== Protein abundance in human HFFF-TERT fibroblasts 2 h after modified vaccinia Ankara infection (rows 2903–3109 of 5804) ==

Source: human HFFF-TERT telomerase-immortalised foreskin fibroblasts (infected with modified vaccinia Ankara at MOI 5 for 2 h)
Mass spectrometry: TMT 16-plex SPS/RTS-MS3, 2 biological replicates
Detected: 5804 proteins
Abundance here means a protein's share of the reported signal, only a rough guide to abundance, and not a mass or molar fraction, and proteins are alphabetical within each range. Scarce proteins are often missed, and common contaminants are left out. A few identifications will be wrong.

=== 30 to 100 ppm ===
BRISC complex subunit Abraxas 2 (ABRAXAS2)
Short-chain specific acyl-CoA dehydrogenase, mitochondrial (ACADS)
Disintegrin and metalloproteinase domain-containing protein 9 (ADAM9)
Aldehyde dehydrogenase family 3 member A2 (ALDH3A2)
Methylmalonate-semialdehyde/malonate-semialdehyde dehydrogenase [acylating], mitochondrial (ALDH6A1)
Ankyrin repeat and KH domain-containing protein 1 (ANKHD1)
Anoctamin-6 (ANO6)
ADP-ribosylation factor 5 (ARF5)
Brefeldin A-inhibited guanine nucleotide-exchange protein 2 (ARFGEF2)
ADP-ribosylation factor-related protein 1 (ARFRP1)
Rho GTPase-activating protein 5 (ARHGAP5)
Acid ceramidase (ASAH1)
Probable bifunctional dTTP/UTP pyrophosphatase/methyltransferase protein (ASMTL)
Autophagy-related protein 2 homolog B (ATG2B)
Phospholipid-transporting ATPase IG (ATP11C)
V-type proton ATPase 116 kDa subunit a 2 (ATP6V0A2)
Protein bicaudal C homolog 1 (BICC1)
Serine hydrolase BPHL (BPHL)
Golgi-resident adenosine 3',5'-bisphosphate 3'-phosphatase (BPNT2)
Ester hydrolase C11orf54 (C11orf54)
F-actin-uncapping protein LRRC16A (CARMIL1)
E3 ubiquitin-protein ligase CBL (CBL)
CDKN2A-interacting protein (CDKN2AIP)
CUGBP Elav-like family member 1 (CELF1)
Chromodomain-helicase-DNA-binding protein 1-like (CHD1L)
Serine/threonine-protein kinase Chk1 (CHEK1)
Charged multivesicular body protein 4a (CHMP4A)
Inhibitor of nuclear factor kappa-B kinase subunit alpha (CHUK)
N-acylneuraminate cytidylyltransferase (CMAS)
Protein CMSS1 (CMSS1)
Bifunctional coenzyme A synthase (COASY)
Conserved oligomeric Golgi complex subunit 5 (COG5)
Collagen alpha-1(II) chain (COL2A1)
COMM domain-containing protein 8 (COMMD8)
COMM domain-containing protein 9 (COMMD9)
Cytochrome c oxidase subunit 6B1 (COX6B1)
Crooked neck-like protein 1 (CRNKL1)
Cytochrome b5 (CYB5A)
DDB1- and CUL4-associated factor 8 (DCAF8)
DENN domain-containing protein 3 (DENND3)
Dehydrogenase/reductase SDR family member 1 (DHRS1)
Putative ATP-dependent RNA helicase DHX57 (DHX57)
Death-inducer obliterator 1 (DIDO1)
Disks large homolog 5 (DLG5)
Dynein axonemal assembly factor 5 (DNAAF5)
Dedicator of cytokinesis protein 11 (DOCK11)
Diphthine--ammonia ligase (DPH6)
Ethylmalonyl-CoA decarboxylase (ECHDC1)
ER degradation-enhancing alpha-mannosidase-like protein 3 (EDEM3)
Eukaryotic translation initiation factor 2D (EIF2D)
Exocyst complex component 8 (EXOC8)
FAS-associated factor 2 (FAF2)
Squalene synthase (FDFT1)
Uncharacterized protein FLJ45252 (FLJ45252)
Formin-like protein 3 (FMNL3)
Galactokinase (GALK1)
Ribosome-releasing factor 2, mitochondrial (GFM2)
Glycerol kinase (GK)
Glutaredoxin-related protein 5, mitochondrial (GLRX5)
Guanine nucleotide-binding protein G(I)/G(S)/G(O) subunit gamma-5 (GNG5)
Guanine nucleotide-binding protein-like 1 (GNL1)
Golgin subfamily A member 1 (GOLGA1)
G patch domain-containing protein 11 (GPATCH11)
Glutamate-rich WD repeat-containing protein 1 (GRWD1)
Glycogen synthase kinase-3 alpha (GSK3A)
Glutathione S-transferase theta-2 (GSTT2)
General transcription factor IIE subunit 1 (GTF2E1)
Histone H1.4 (H1-4)
Histone H2A type 1 (H2AC11)
E3 ubiquitin-protein ligase HERC2 (HERC2)
High mobility group nucleosome-binding domain-containing protein 4 (HMGN4)
Heat shock 70 kDa protein 4L (HSPA4L)
Integrator complex subunit 3 (INTS3)
Importin-8 (IPO8)
Immunity-related GTPase family Q protein (IRGQ)
Isochorismatase domain-containing protein 1 (ISOC1)
Protein ITPRID2 (ITPRID2)
Inositol 1,4,5-trisphosphate receptor-interacting protein (ITPRIP)
Katanin p60 ATPase-containing subunit A-like 1 (KATNAL1)
Laminin subunit alpha-2 (LAMA2)
Leucine--tRNA ligase, mitochondrial (LARS2)
Delta(14)-sterol reductase LBR (LBR)
Inner nuclear membrane protein Man1 (LEMD3)
Lipopolysaccharide-responsive and beige-like anchor protein (LRBA)
Protein LSM14 homolog B (LSM14B)
MTOR-associated protein MEAK7 (MEAK7)
Hepatocyte growth factor receptor (MET)
N(6)-adenosine-methyltransferase catalytic subunit METTL3 (METTL3)
Methylated-DNA--protein-cysteine methyltransferase (MGMT)
MICAL-like protein 1 (MICALL1)
MICOS complex subunit MIC13 (MICOS13)
3-mercaptopyruvate sulfurtransferase (MPST)
Large ribosomal subunit protein bL19m (MRPL19)
Large ribosomal subunit protein mL37 (MRPL37)
Small ribosomal subunit protein uS17m (MRPS17)
Small ribosomal subunit protein uS5m (MRPS5)
Mitochondrial carrier homolog 1 (MTCH1)
Mitochondrial carrier homolog 2 (MTCH2)
Myelin expression factor 2 (MYEF2)
Myosin regulatory light polypeptide 9 (MYL9)
SH2/SH3 adapter protein NCK1 (NCK1)
Nuclear receptor corepressor 2 (NCOR2)
Nucleoporin NDC1 (NDC1)
NADH dehydrogenase [ubiquinone] 1 alpha subcomplex assembly factor 4 (NDUFAF4)
NADH dehydrogenase [ubiquinone] flavoprotein 3, mitochondrial (NDUFV3)
Nucleolar protein 10 (NOL10)
Nucleolar protein 8 (NOL8)
Neurogenic locus notch homolog protein 2 (NOTCH2)
Neuroplastin (NPTN)
Non-structural maintenance of chromosomes element 3 homolog (NSMCE3)
5'(3')-deoxyribonucleotidase, cytosolic type (NT5C)
Tudor-interacting repair regulator protein (NUDT16L1)
ADP-ribose pyrophosphatase, mitochondrial (NUDT9)
Nucleoporin NUP188 (NUP188)
Overexpressed in colon carcinoma 1 protein (OCC1)
Prolyl 3-hydroxylase OGFOD1 (OGFOD1)
Core protein OPG115 (OPG115) from Vaccinia virus
Protein OPG185 (OPG185) from Vaccinia virus
Origin recognition complex subunit 5 (ORC5)
OTU domain-containing protein 7B (OTUD7B)
Esterase OVCA2 (OVCA2)
Prolyl 3-hydroxylase 2 (P3H2)
RNA polymerase II-associated factor 1 homolog (PAF1)
Pannexin-1 (PANX1)
Pre-B-cell leukemia transcription factor-interacting protein 1 (PBXIP1)
Poly(rC)-binding protein 4 (PCBP4)
Choline-phosphate cytidylyltransferase A (PCYT1A)
Programmed cell death protein 4 (PDCD4)
Programmed cell death protein 6 (PDCD6)
cGMP-specific 3',5'-cyclic phosphodiesterase (PDE5A)
PDZ and LIM domain protein 2 (PDLIM2)
[Pyruvate dehydrogenase [acetyl-transferring]]-phosphatase 1, mitochondrial (PDP1)
Phosphatidylinositol 4-kinase type 2-alpha (PI4K2A)
1-phosphatidylinositol 3-phosphate 5-kinase (PIKFYVE)
Serine/threonine-protein kinase N1 (PKN1)
5'-3' exonuclease PLD3 (PLD3)
Pleckstrin homology domain-containing family A member 2 (PLEKHA2)
Pogo transposable element with ZNF domain (POGZ)
DNA polymerase beta (POLB)
DNA-directed RNA polymerases I and III subunit RPAC1 (POLR1C)
DNA-directed RNA polymerase II subunit RPB3 (POLR2C)
DNA-directed RNA polymerases I, II, and III subunit RPABC1 (POLR2E)
Peptidyl-prolyl cis-trans isomerase-like 1 (PPIL1)
Protein phosphatase 1B (PPM1B)
Protein arginine N-methyltransferase 3 (PRMT3)
Protein PRRC2A (PRRC2A)
Serine protease 23 (PRSS23)
Small ribosomal subunit protein mS39 (PTCD3)
Putative peptidyl-tRNA hydrolase PTRHD1 (PTRHD1)
Partner of Y14 and mago (PYM1)
Rab GTPase-binding effector protein 2 (RABEP2)
UV excision repair protein RAD23 homolog A (RAD23A)
Probable RNA-binding protein 19 (RBM19)
Ras and Rab interactor 1 (RIN1)
E3 ubiquitin-protein ligase RNF114 (RNF114)
Large ribosomal subunit protein eL43 (RPL37A)
Regulation of nuclear pre-mRNA domain-containing protein 1B (RPRD1B)
Retinoic acid receptor RXR-beta (RXRB)
Protein SAAL1 (SAAL1)
Sterile alpha motif domain-containing protein 9 (SAMD9)
Splicing factor, arginine/serine-rich 19 (SCAF1)
SEC14-like protein 2 (SEC14L2)
Histone-lysine N-methyltransferase SETD7 (SETD7)
14-3-3 protein sigma (SFN)
Delta-sarcoglycan (SGCD)
Small glutamine-rich tetratricopeptide repeat-containing protein beta (SGTB)
Small acidic protein (SMAP)
Small nuclear ribonucleoprotein G (SNRPG)
Sorting nexin-4 (SNX4)
Superoxide dismutase [Mn], mitochondrial (SOD2)
Msx2-interacting protein (SPEN)
Protein phosphatase Slingshot homolog 1 (SSH1)
Translocon-associated protein subunit delta (SSR4)
Striatin-4 (STRN4)
Synaptopodin (SYNPO)
Tax1-binding protein 3 (TAX1BP3)
TBC1 domain family member 23 (TBC1D23)
Tubulin-specific chaperone C (TBCC)
F-box-like/WD repeat-containing protein TBL1XR1 (TBL1XR1)
FAST kinase domain-containing protein 4 (TBRG4)
Very-long-chain enoyl-CoA reductase (TECR)
Transcription factor A, mitochondrial (TFAM)
Transmembrane emp24 domain-containing protein 5 (TMED5)
Tumor protein p63-regulated gene 1-like protein (TPRG1L)
Trafficking protein particle complex subunit 5 (TRAPPC5)
Trafficking protein particle complex subunit 6B (TRAPPC6B)
Trafficking protein particle complex subunit 8 (TRAPPC8)
E3 ubiquitin-protein ligase TRIM56 (TRIM56)
Activating signal cointegrator 1 (TRIP4)
Tuberin (TSC2)
Ubiquitin-like modifier-activating enzyme 7 (UBA7)
Ubiquitin-conjugating enzyme E2 variant 3 (UEVLD)
Up-regulator of cell proliferation (URGCP)
Unconventional prefoldin RPB5 interactor 1 (URI1)
Ubiquitin carboxyl-terminal hydrolase 11 (USP11)
Ubiquitin carboxyl-terminal hydrolase 28 (USP28)
U3 small nucleolar RNA-associated protein 18 homolog (UTP18)
U3 small nucleolar RNA-associated protein 4 homolog (UTP4)
Vasorin (VASN)
Vacuolar protein sorting-associated protein 11 homolog (VPS11)
von Willebrand factor A domain-containing protein 8 (VWA8)
WD repeat-containing protein 46 (WDR46)
Pre-mRNA-splicing factor SYF1 (XAB2)
Zinc finger CCCH domain-containing protein 18 (ZC3H18)
Palmitoyltransferase ZDHHC13 (ZDHHC13)
Zinc finger protein 330 (ZNF330)
Zinc finger protein 592 (ZNF592)